**Proteome of lumbar dorsal root ganglia from vehicle-treated rats at day 7 [1-266 of 3203]**

Lumbar dorsal root ganglia (L3 to L6) were taken from adult rats given the vehicle used to formulate paclitaxel, one day after the last of four injections on alternate days. They are the controls for a model of paclitaxel-induced peripheral neuropathy, in which the drug is given but pain hypersensitivity has not yet developed by this point. Whole ganglia contain sensory neuron cell bodies, satellite glia, Schwann cells with their myelin, fibroblasts, immune cells and blood vessels.

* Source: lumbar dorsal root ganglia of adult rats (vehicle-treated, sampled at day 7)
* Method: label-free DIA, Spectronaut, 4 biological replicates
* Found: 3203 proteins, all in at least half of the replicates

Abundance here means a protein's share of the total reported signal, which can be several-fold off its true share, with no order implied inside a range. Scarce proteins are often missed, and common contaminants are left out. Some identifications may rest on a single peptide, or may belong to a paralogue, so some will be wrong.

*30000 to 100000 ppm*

| Gene | Protein id |
| --- | --- |
| Mpz | P06907 |

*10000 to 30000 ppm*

| Gene or accession | Accession |
| --- | --- |
| Hba1 | P01946 |
| Hbb | P02091 |
| P11517 | P11517 |
| Tuba1b | Q6P9V9 |

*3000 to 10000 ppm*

| Symbol | Accession |
| --- | --- |
| Actg1 | P63259 |
| Ahnak | A0A0G2JUA5 |
| Anxa2 | Q07936 |
| Atp5f1a | P15999 |
| Atp5f1b | P10719 |
| Ckb | P07335 |
| Dpysl2 | P47942 |
| Gapdh | P04797 |
| H2ac18 | P02262 |
| H4c2 | P62804 |
| Hsp90aa1 | P82995 |
| Hsp90ab1 | P34058 |
| Hspa8 | P63018 |
| LOC102549061 | Q00715 |
| Mbp | P02688 |
| Mdh2 | P04636 |
| Nefh | P16884 |
| Nefl | P19527 |
| Nefm | P12839 |
| Pkm | P11980 |
| Prph | P21807 |
| Prx | Q63425 |
| Q6LED0 | Q6LED0 |
| Tf | A0A0G2QC06 |
| Tuba1c | Q6AYZ1 |
| Tuba3a | Q68FR8 |
| Tubb4b | G3V7C6 |
| Tubb5 | P69897 |
| Vim | P31000 |

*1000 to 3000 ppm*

| Symbol | Protein id |
| --- | --- |
| A1i3 | P14046 |
| A1m | Q63041 |
| Aco2 | Q9ER34 |
| Actbl2 | D3ZRN3 |
| Akr1b1 | P07943 |
| Aldoa | P05065 |
| Aldoc | P09117 |
| Anxa5 | P14668 |
| Anxa6 | Q6IMZ3 |
| Apoe | P02650 |
| Atp1a1 | P06685 |
| Atp1a3 | P06687 |
| Atp1a4 | Q64541 |
| Atp5po | Q06647 |
| C3 | M0RBF1 |
| Cadm4 | Q1WIM1 |
| Calm1/Calm2/Calm3 | P0DP29 |
| Calr | P18418 |
| Cct8 | D4ACB8 |
| Cd81 | Q6P9V1 |
| Cd9 | P40241 |
| Cfl1 | P45592 |
| Cltc | P11442 |
| Cnp | P13233 |
| Col1a1 | P02454 |
| Col6a1 | D3ZUL3 |
| Col6a2 | F1LNH3 |
| Dcn | Q01129 |
| Ddt | P80254 |
| Dync1h1 | M0R9X8 |
| Eef1a1 | P62630 |
| Eef1b2 | A6IPG1 |
| Eef1g | Q68FR6 |
| Eef2 | P05197 |
| Eif4a2 | Q5RKI1 |
| Eno1 | P04764 |
| Epb41l2 | D3ZDT1 |
| Epdr1 | Q5XII0 |
| Fasn | P12785 |
| Fau | P62864 |
| Fga | Q7TQ70 |
| Fgb | P14480 |
| Fgg | P02680 |
| Flna | C0JPT7 |
| Got1 | P13221 |
| Got2 | P00507 |
| H1-0 | P43278 |
| H1-4 | P15865 |
| H1-5 | D3ZBN0 |
| Hnrnpa2b1 | A7VJC2 |
| Hnrnpk | P61980 |
| Hpx | P20059 |
| Hsp90b1 | Q66HD0 |
| Hspa12a | D3ZC55 |
| Hspa1l | P55063 |
| Hspa5 | P06761 |
| Hspb1 | G3V913 |
| Hspd1 | P63039 |
| Hspg2 | F1LTJ5 |
| Immt | A0A0G2JVH4 |
| Ina | P23565 |
| Lama2 | F1M614 |
| Lamb1 | D3ZQN7 |
| Lamb2 | P15800 |
| Lamc1 | F1MAA7 |
| Ldha | P04642 |
| Ldhb | P42123 |
| Lgals1 | P11762 |
| Lmna | G3V8L3 |
| LOC100360057 | Q6PDV8 |
| LOC103694855 | Q62669 |
| LOC103694865 | B2RYG5 |
| LOC681355 | F1M1A6 |
| Lum | P51886 |
| Map1b | P15205 |
| Map1lc3b | Q62625 |
| Mdh1 | O88989 |
| Ndrg1 | Q6JE36 |
| Nid1 | F1LM84 |
| Ogn | D3ZVB7 |
| Pabpc1 | Q9EPH8 |
| Park7 | O88767 |
| Pdia3 | P11598 |
| Pebp1 | P31044 |
| Pfn1 | P62963 |
| Phgdh | O08651 |
| Plec | Q6S3A3 |
| Pmp2 | D3ZFG5 |
| Ppia | P10111 |
| Prdx2 | A0A0G2JSH9 |
| Prelp | Q9EQP5 |
| Rab26 | P51156 |
| Rack1 | P63245 |
| Rpl13 | P41123 |
| Rpl18 | P12001 |
| Rpl31 | P62902 |
| Rps14 | P13471 |
| Rps18 | P62271 |
| Rps25 | P62853 |
| Rps27a | P62982 |
| Rps3 | P62909 |
| Rtn3 | A0A0H2UHX1 |
| Serpina1 | P17475 |
| Serpina3k | P05545 |
| Serpina3l | P05544 |
| Slc25a4 | Q05962 |
| Slc25a5 | Q09073 |
| Sncg | A0A0G2K0T6 |
| Sptan1 | P16086 |
| Sptbn1 | G3V6S0 |
| Srsf3 | Q0ZFS8 |
| Tkt | P50137 |
| Tpi1 | P48500 |
| Tuba4a | Q5XIF6 |
| Tubb2a | P85108 |
| Tubb3 | Q4QRB4 |
| Tubb4a | B4F7C2 |
| Tubb6 | Q4QQV0 |
| Txn | P11232 |
| Uchl1 | Q00981 |
| Vamp3 | P63025 |
| Vcp | P46462 |
| Ywhae | P62260 |
| Ywhah | P68511 |
| Ywhaz | P63102 |

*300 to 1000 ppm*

| Symbol | Accession |
| --- | --- |
| Abca8a | D3ZCF8 |
| Acly | A0A0G2K5E7 |
| Actn1 | Q6GMN8 |
| Ahcy | P10760 |
| Ahsg | P24090 |
| Aldh2 | F1LN88 |
| Arhgdia | Q5XI73 |
| Atp1b1 | P07340 |
| Avil | Q9WU06 |
| Bcas1 | A0A0G2K079 |
| Canx | P35565 |
| Cav1 | P41350 |
| Cavin1 | G3V8L9 |
| Cct2 | Q5XIM9 |
| Cct3 | Q6P502 |
| Cd59 | P27274 |
| Ckm | A0A0G2JSP8 |
| Ckmt1 | Q5BJT9 |
| Col14a1 | D3ZZT9 |
| Cox4i1 | P10888 |
| Crip2 | P36201 |
| Cryab | P23928 |
| Cs | G3V936 |
| Ctsd | P24268 |
| Des | P48675 |
| Dpysl3 | Q62952 |
| Eef1a2 | P62632 |
| Eef1d | Q68FR9 |
| Epb41l3 | A0A0G2K1Q9 |
| Eprs | A0A0G2JZI2 |
| F1LUD3 | F1LUD3 |
| Fabp5 | P55053 |
| Fkbp1a | Q62658 |
| Fkbp1b | P97534 |
| Flnb | A0A0G2JXT8 |
| Gdi2 | P50399 |
| Glud1 | P10860 |
| Gstp1 | P04906 |
| Hadha | Q64428 |
| Hadhb | Q60587 |
| Hk1 | P05708 |
| Hmgb1l5 | D3ZC69 |
| Hnrnpu | Q6IMY8 |
| Hspa9 | P48721 |
| Map4 | A0A0G2JW88 |
| Mapk3 | P21708 |
| Mars | D3Z941 |
| Myh9 | G3V6P7 |
| Myl6 | A0A0G2K6J5 |
| Ndufa4 | B2RZD6 |
| Ndufs1 | Q66HF1 |
| Nme2 | P19804 |
| Pcbp2 | Q6AYU5 |
| Pdha1 | P26284 |
| Pdhb | P49432 |
| Pdia6 | Q63081 |
| Pgam1 | P25113 |
| Pgk1 | P16617 |
| Plp1 | P60203 |
| Prdx1 | Q63716 |
| Prdx5 | Q9R063 |
| Prdx6 | O35244 |
| Pura | F1LPS8 |
| Pygb | G3V6Y6 |
| Rab11b | O35509 |
| Rab7a | P09527 |
| Rabl3 | D4A1C1 |
| Rac1 | Q6RUV5 |
| Ran | P62828 |
| Rpl11 | P62914 |
| Rpl12 | P23358 |
| Rpl13a | P35427 |
| Rpl24 | P83732 |
| Rpl26 | P12749 |
| Rpl27a | P18445 |
| Rpl35 | P17078 |
| Rpl4 | Q6P3V9 |
| Rpl7 | P05426 |
| Rpl7a | P62425 |
| Rplp0 | P19945 |
| Rpn1 | Q6P7A7 |
| Rps13 | P62278 |
| Rps16 | P62250 |
| Rps17 | P04644 |
| Rps2 | P27952 |
| Rps21 | P05765 |
| Rps26 | P62856 |
| Rps28 | P62859 |
| Rps4x | P62703 |
| Rps8 | P62243 |
| Rps9 | P29314 |
| Rpsa | P38983 |
| Rtn4 | Q9JK11 |
| Serpinh1 | Q5RJR9 |
| Slc25a3 | G3V741 |
| Sod1 | P07632 |
| Sod2 | P07895 |
| St13 | P50503 |
| Stip1 | O35814 |
| Stmn1 | P13668 |
| Tgfbi | D4A8G5 |
| Uba1 | Q5U300 |
| Vars1 | Q04462 |
| Vcl | P85972 |
| Vdac1 | Q9Z2L0 |
| Ywhag | P61983 |
| Zfhx4 | D4A3U5 |

Myelin protein P0, myelin basic protein and periaxin from Schwann cells rank near the top. Neurofilament light, medium and heavy chains, alpha-internexin, peripherin and gamma-synuclein mark the sensory neurons. Haemoglobin and serotransferrin are also prominent, showing that the tissue holds blood.